# DDX58, RNA helicase in Oryctolagus cuniculus [G1SMD2]

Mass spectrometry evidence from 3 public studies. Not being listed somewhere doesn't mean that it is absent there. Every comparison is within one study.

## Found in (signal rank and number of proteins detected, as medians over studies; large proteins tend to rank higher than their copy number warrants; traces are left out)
- heart left ventricle  #770 of 4300 (1 study)
- liver (Oryctolagus cuniculus with Rabbit haemorrhagic disease virus)  #530 of 1200 (1 study)

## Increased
- RHDV infection (32 h) vs uninfected — liver of New Zealand white rabbits — 1.8x (n=3)